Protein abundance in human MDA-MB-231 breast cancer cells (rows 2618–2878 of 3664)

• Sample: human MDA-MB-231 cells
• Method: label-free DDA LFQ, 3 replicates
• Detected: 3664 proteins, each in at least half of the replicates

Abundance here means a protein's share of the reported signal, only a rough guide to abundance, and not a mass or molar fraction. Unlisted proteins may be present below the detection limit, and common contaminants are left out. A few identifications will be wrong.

rank,gene,protein,abundance (ppm)
2618,CETN2,Centrin-2,15
2619,CHAMP1,Chromosome alignment-maintaining phosphoprotein 1,15
2620,DDX51,ATP-dependent RNA helicase DDX51,15
2621,GALNT3,Polypeptide N-acetylgalactosaminyltransferase 3,15
2622,TMEM41B,Transmembrane protein 41B,15
2623,PPFIA1,Liprin-alpha-1,15
2624,CTSL,Procathepsin L,15
2625,PEX14,Peroxisomal membrane protein PEX14,15
2626,PUM1,Pumilio homolog 1,15
2627,SPTLC2,Serine palmitoyltransferase 2,15
2628,PNPLA6,Patatin-like phospholipase domain-containing protein 6,15
2629,GNL1,Guanine nucleotide-binding protein-like 1,15
2630,MEMO1,Protein MEMO1,15
2631,MIA3,Transport and Golgi organization protein 1 homolog,15
2632,NUMB,Protein numb homolog,15
2633,EPS8,Epidermal growth factor receptor kinase substrate 8,15
2634,PMVK,Phosphomevalonate kinase,15
2635,MFN2,Mitofusin-2,15
2636,CENPV,Centromere protein V,15
2637,PRKCI,Protein kinase C iota type,15
2638,MEAK7,MTOR-associated protein MEAK7,15
2639,PRCP,Lysosomal Pro-X carboxypeptidase,15
2640,LSM7,U6 snRNA-associated Sm-like protein LSm7,15
2641,SIN3A,Paired amphipathic helix protein Sin3a,15
2642,SPANXB1,Sperm protein associated with the nucleus on the X chromosome B1,15
2643,UBR5,E3 ubiquitin-protein ligase UBR5,15
2644,FDXR,"NADPH:adrenodoxin oxidoreductase, mitochondrial",15
2645,UBFD1,Ubiquitin domain-containing protein UBFD1,15
2646,MPI,Mannose-6-phosphate isomerase,15
2647,QNG1,Queuosine 5'-phosphate N-glycosylase/hydrolase,15
2648,ATP6V1C1,V-type proton ATPase subunit C 1,15
2649,NUDT1,Oxidized purine nucleoside triphosphate hydrolase,15
2650,ATP5MF,"ATP synthase F(0) complex subunit f, mitochondrial",15
2651,PSMG2,Proteasome assembly chaperone 2,15
2652,MAK16,Protein MAK16 homolog,15
2653,EML2,Echinoderm microtubule-associated protein-like 2,15
2654,RABGGTB,Geranylgeranyl transferase type-2 subunit beta,15
2655,WDR74,WD repeat-containing protein 74,15
2656,APOO,MICOS complex subunit MIC26,15
2657,NME7,Nucleoside diphosphate kinase homolog 7,15
2658,KCTD12,BTB/POZ domain-containing protein KCTD12,15
2659,RRP7A,Ribosomal RNA-processing protein 7 homolog A,15
2660,NDUFAF4,NADH dehydrogenase [ubiquinone] 1 alpha subcomplex assembly factor 4,15
2661,GPAT3,Glycerol-3-phosphate acyltransferase 3,15
2662,PRPF38A,Pre-mRNA-splicing factor 38A,15
2663,PSME4,Proteasome activator complex subunit 4,15
2664,ALDH6A1,"Methylmalonate-semialdehyde/malonate-semialdehyde dehydrogenase [acylating], mitochondrial",14
2665,RPS6KA1,Ribosomal protein S6 kinase alpha-1,14
2666,NIPSNAP1,Protein NipSnap homolog 1,14
2667,RER1,Protein RER1,14
2668,RRP8,Ribosomal RNA-processing protein 8,14
2669,GATD1,Glutamine amidotransferase-like class 1 domain-containing protein 1,14
2670,SMAP1,Stromal membrane-associated protein 1,14
2671,XRCC1,DNA repair protein XRCC1,14
2672,RECQL,ATP-dependent DNA helicase Q1,14
2673,MORF4L1,Mortality factor 4-like protein 1,14
2674,ODR4,Protein odr-4 homolog,14
2675,DDX49,Probable ATP-dependent RNA helicase DDX49,14
2676,STAMBPL1,AMSH-like protease,14
2677,THUMPD3,tRNA (guanine(6)-N(2))-methyltransferase THUMP3,14
2678,RBBP5,Retinoblastoma-binding protein 5,14
2679,ISOC1,Isochorismatase domain-containing protein 1,14
2680,SNTB2,Beta-2-syntrophin,14
2681,FADS2,Acyl-CoA 6-desaturase,14
2682,PRRC1,Protein PRRC1,14
2683,PTDSS1,Phosphatidylserine synthase 1,14
2684,UBQLN2,Ubiquilin-2,14
2685,PDP1,"[Pyruvate dehydrogenase [acetyl-transferring]]-phosphatase 1, mitochondrial",14
2686,GAA,Lysosomal alpha-glucosidase,14
2687,TSFM,"Elongation factor Ts, mitochondrial",14
2688,MRPL16,Large ribosomal subunit protein uL16m,14
2689,EXOC2,Exocyst complex component 2,14
2690,SUZ12,Polycomb protein SUZ12,14
2691,PITPNA,Phosphatidylinositol transfer protein alpha isoform,14
2692,PRKAA1,5'-AMP-activated protein kinase catalytic subunit alpha-1,14
2693,UBE2T,Ubiquitin-conjugating enzyme E2 T,14
2694,UBE2G2,Ubiquitin-conjugating enzyme E2 G2,14
2695,GNB4,Guanine nucleotide-binding protein subunit beta-4,14
2696,EIF4EBP1,Eukaryotic translation initiation factor 4E-binding protein 1,14
2697,PSMB9,Proteasome subunit beta type-9,14
2698,LLPH,Protein LLP homolog,14
2699,ACTR10,Actin-related protein 10,14
2700,UQCC1,Ubiquinol-cytochrome c reductase complex assembly factor 1,14
2701,CSTF2T,Cleavage stimulation factor subunit 2 tau variant,14
2702,MRPS17,Small ribosomal subunit protein uS17m,14
2703,IFT25,Intraflagellar transport protein 25 homolog,14
2704,MDC1,Mediator of DNA damage checkpoint protein 1,14
2705,MAP1LC3B/MAP1LC3B2/MAP1LC3A,Microtubule-associated protein 1 light chain 3 beta,14
2706,LAMB3,Laminin subunit beta-3,14
2707,MFAP1,Microfibrillar-associated protein 1,14
2708,SPOUT1,28S rRNA (uridine-N(3))-methyltransferase,14
2709,RNF40,E3 ubiquitin-protein ligase BRE1B,14
2710,SDHAF2,"Succinate dehydrogenase assembly factor 2, mitochondrial",14
2711,GRN,Progranulin,14
2712,PPCS,Phosphopantothenate--cysteine ligase,14
2713,WDR33,pre-mRNA 3' end processing protein WDR33,14
2714,ARFGAP3,ADP-ribosylation factor GTPase-activating protein 3,14
2715,AIFM2,Ferroptosis suppressor protein 1,14
2716,TTC9C,Tetratricopeptide repeat protein 9C,14
2717,TMEM11,"Transmembrane protein 11, mitochondrial",14
2718,GMPPA,Mannose-1-phosphate guanylyltransferase regulatory subunit alpha,14
2719,TSNAX,Translin-associated protein X,14
2720,KCMF1,E3 ubiquitin-protein ligase KCMF1,14
2721,UBXN7,UBX domain-containing protein 7,14
2722,EMC3,ER membrane protein complex subunit 3,14
2723,ACY1,Aminoacylase-1,14
2724,PPWD1,Peptidylprolyl isomerase domain and WD repeat-containing protein 1,14
2725,SPAG7,Sperm-associated antigen 7,14
2726,AGL,Glycogen debranching enzyme,14
2727,GOLIM4,Golgi integral membrane protein 4,13
2728,ENAH,Protein enabled homolog,13
2729,PPP1CC,Serine/threonine-protein phosphatase PP1-gamma catalytic subunit,13
2730,NUDCD3,NudC domain-containing protein 3,13
2731,MIEN1,Migration and invasion enhancer 1,13
2732,DOHH,Deoxyhypusine hydroxylase,13
2733,ZCCHC8,Zinc finger CCHC domain-containing protein 8,13
2734,GTPBP1,GTP-binding protein 1,13
2735,HBS1L,HBS1-like protein,13
2736,TOR1A,Torsin-1A,13
2737,ACBD6,Acyl-CoA-binding domain-containing protein 6,13
2738,LAS1L,Ribosomal biogenesis protein LAS1L,13
2739,PDCL3,Phosducin-like protein 3,13
2740,SCO1,"Protein SCO1 homolog, mitochondrial",13
2741,NDUFB5,"NADH dehydrogenase [ubiquinone] 1 beta subcomplex subunit 5, mitochondrial",13
2742,SAP30BP,SAP30-binding protein,13
2743,MID1,E3 ubiquitin-protein ligase Midline-1,13
2744,NDUFA12,NADH dehydrogenase [ubiquinone] 1 alpha subcomplex subunit 12,13
2745,NBN,Nibrin,13
2746,ELP2,Elongator complex protein 2,13
2747,PRIM2,DNA primase large subunit,13
2748,ENDOD1,Endonuclease domain-containing 1 protein,13
2749,AKAP8,A-kinase anchor protein 8,13
2750,CASP3,Caspase-3,13
2751,TBC1D4,TBC1 domain family member 4,13
2752,LRRC40,Leucine-rich repeat-containing protein 40,13
2753,STX6,Syntaxin-6,13
2754,ABRACL,Costars family protein ABRACL,13
2755,NEU1,Sialidase-1,13
2756,PPIE,Peptidyl-prolyl cis-trans isomerase E,13
2757,TP53RK,EKC/KEOPS complex subunit TP53RK,13
2758,DNAJC10,DnaJ homolog subfamily C member 10,13
2759,MRPL22,Large ribosomal subunit protein uL22m,13
2760,CHRAC1,Chromatin accessibility complex protein 1,13
2761,CDK4,Cyclin-dependent kinase 4,13
2762,MRPS30,Large ribosomal subunit protein mL65,13
2763,NUB1,NEDD8 ultimate buster 1,13
2764,SNAP23,Synaptosomal-associated protein 23,13
2765,PSMB8,Proteasome subunit beta type-8,13
2766,CHCHD4,Mitochondrial intermembrane space import and assembly protein 40,13
2767,GAMT,Guanidinoacetate N-methyltransferase,13
2768,PVR,Poliovirus receptor,13
2769,NFKB1,Nuclear factor NF-kappa-B p105 subunit,13
2770,CSRP2,Cysteine and glycine-rich protein 2,13
2771,L1CAM,Neural cell adhesion molecule L1,13
2772,RAB9A,Ras-related protein Rab-9A,13
2773,STEAP3,Metalloreductase STEAP3,13
2774,BPNT2,"Golgi-resident adenosine 3',5'-bisphosphate 3'-phosphatase",13
2775,NFS1,Cysteine desulfurase,13
2776,UBE2H,Ubiquitin-conjugating enzyme E2 H,13
2777,VAC14,Protein VAC14 homolog,13
2778,TAP2,Antigen peptide transporter 2,13
2779,PLK1,Serine/threonine-protein kinase PLK1,13
2780,GNPAT,Dihydroxyacetone phosphate acyltransferase,13
2781,POLR1F,DNA-directed RNA polymerase I subunit RPA43,13
2782,STK39,STE20/SPS1-related proline-alanine-rich protein kinase,13
2783,ATAD3B,ATPase family AAA domain-containing protein 3B,13
2784,IQGAP2,Ras GTPase-activating-like protein IQGAP2,13
2785,RBBP9,Serine hydrolase RBBP9,13
2786,PPP2R1B,Serine/threonine-protein phosphatase 2A 65 kDa regulatory subunit A beta isoform,13
2787,DCAF7,DDB1- and CUL4-associated factor 7,13
2788,SYNGR2,Synaptogyrin-2,13
2789,MOCS2,Molybdopterin synthase catalytic subunit,13
2790,ITPRID2,Protein ITPRID2,13
2791,TRIM16,Tripartite motif-containing protein 16,13
2792,NDC1,Nucleoporin NDC1,13
2793,SCAF1,"Splicing factor, arginine/serine-rich 19",13
2794,H1-4,Histone H1.4,13
2795,DNAJB12,DnaJ homolog subfamily B member 12,13
2796,MAIP1,"m-AAA protease-interacting protein 1, mitochondrial",13
2797,WASF2,Actin-binding protein WASF2,13
2798,GSK3A,Glycogen synthase kinase-3 alpha,13
2799,MRPL21,Large ribosomal subunit protein bL21m,12
2800,MEPCE,7SK snRNA methylphosphate capping enzyme,12
2801,MAGT1,Dolichyl-diphosphooligosaccharide--protein glycosyltransferase subunit MAGT1,12
2802,RABL6,Rab-like protein 6,12
2803,CLASP2,CLIP-associating protein 2,12
2804,OGFOD1,Prolyl 3-hydroxylase OGFOD1,12
2805,EMC10,ER membrane protein complex subunit 10,12
2806,MAP7D3,MAP7 domain-containing protein 3,12
2807,SNX9,Sorting nexin-9,12
2808,AGO2,Protein argonaute-2,12
2809,CDK9,Cyclin-dependent kinase 9,12
2810,COX7A2L,"Cytochrome c oxidase subunit 7A2-like, mitochondrial",12
2811,C8orf33,UPF0488 protein C8orf33,12
2812,WDFY1,WD repeat and FYVE domain-containing protein 1,12
2813,AGPAT5,1-acyl-sn-glycerol-3-phosphate acyltransferase epsilon,12
2814,ZFP91,E3 ubiquitin-protein ligase ZFP91,12
2815,NT5C3A,Cytosolic 5'-nucleotidase 3A,12
2816,PSPH,Phosphoserine phosphatase,12
2817,MRPS16,Small ribosomal subunit protein bS16m,12
2818,MRPL32,Large ribosomal subunit protein bL32m,12
2819,MRRF,"Ribosome-recycling factor, mitochondrial",12
2820,CDK5RAP3,CDK5 regulatory subunit-associated protein 3,12
2821,DCK,Deoxycytidine kinase,12
2822,UTP6,U3 small nucleolar RNA-associated protein 6 homolog,12
2823,TLE3,Transducin-like enhancer protein 3,12
2824,RBM27,RNA-binding protein 27,12
2825,GPAA1,GPI-anchor transamidase component GPAA1,12
2826,NDUFA7,NADH dehydrogenase [ubiquinone] 1 alpha subcomplex subunit 7,12
2827,KDSR,3-ketodihydrosphingosine reductase,12
2828,NELFA,Negative elongation factor A,12
2829,KYAT3,Kynurenine--oxoglutarate transaminase 3,12
2830,SMYD5,Protein-lysine N-trimethyltransferase SMYD5,12
2831,SLAIN2,SLAIN motif-containing protein 2,12
2832,RBM12B,RNA-binding protein 12B,12
2833,PRKCD,Protein kinase C delta type,12
2834,ABR,Active breakpoint cluster region-related protein,12
2835,PI4K2A,Phosphatidylinositol 4-kinase type 2-alpha,12
2836,PTK7,Inactive tyrosine-protein kinase 7,12
2837,ERGIC2,Endoplasmic reticulum-Golgi intermediate compartment protein 2,12
2838,DDX41,Probable ATP-dependent RNA helicase DDX41,12
2839,SPC25,Kinetochore protein Spc25,12
2840,NGDN,Neuroguidin,12
2841,YIPF3,Protein YIPF3,12
2842,PPP4R2,Serine/threonine-protein phosphatase 4 regulatory subunit 2,12
2843,CFDP1,Craniofacial development protein 1,12
2844,MOB4,MOB-like protein phocein,12
2845,PRKRA,Interferon-inducible double-stranded RNA-dependent protein kinase activator A,12
2846,UBLCP1,Ubiquitin-like domain-containing CTD phosphatase 1,12
2847,LOXL2,Lysyl oxidase homolog 2,12
2848,MACROD1,ADP-ribose glycohydrolase MACROD1,12
2849,MRPL41,Large ribosomal subunit protein mL41,12
2850,INPP4B,Inositol polyphosphate 4-phosphatase type II,12
2851,AGPAT1,1-acyl-sn-glycerol-3-phosphate acyltransferase alpha,12
2852,GALNT7,N-acetylgalactosaminyltransferase 7,12
2853,PRAF2,PRA1 family protein 2,12
2854,ADD3,Gamma-adducin,12
2855,AKT1S1,Proline-rich AKT1 substrate 1,12
2856,ARHGAP5,Rho GTPase-activating protein 5,12
2857,NACC1,Nucleus accumbens-associated protein 1,12
2858,PRPSAP2,Phosphoribosyl pyrophosphate synthase-associated protein 2,12
2859,CC2D1A,Coiled-coil and C2 domain-containing protein 1A,12
2860,NOL3,Nucleolar protein 3,12
2861,RNASEH2C,Ribonuclease H2 subunit C,12
2862,PPP1R11,E3 ubiquitin-protein ligase PPP1R11,12
2863,TMED5,Transmembrane emp24 domain-containing protein 5,12
2864,AK6,Adenylate kinase isoenzyme 6,12
2865,PIH1D1,PIH1 domain-containing protein 1,12
2866,NUF2,Kinetochore protein Nuf2,12
2867,ACADSB,"Short/branched chain specific acyl-CoA dehydrogenase, mitochondrial",12
2868,ACOT1,Acyl-coenzyme A thioesterase 1,12
2869,PANK4,4'-phosphopantetheine phosphatase,12
2870,PHYHD1,Phytanoyl-CoA dioxygenase domain-containing protein 1,12
2871,HEATR6,HEAT repeat-containing protein 6,12
2872,COPS7A,COP9 signalosome complex subunit 7a,12
2873,POLA2,DNA polymerase alpha subunit B,12
2874,GOT2,"Aspartate aminotransferase, mitochondrial",12
2875,MGAT1,"Alpha-1,3-mannosyl-glycoprotein 2-beta-N-acetylglucosaminyltransferase",12
2876,GLTP,Glycolipid transfer protein,12
2877,UBR7,Putative E3 ubiquitin-protein ligase UBR7,11
2878,PRIM1,DNA primase small subunit,11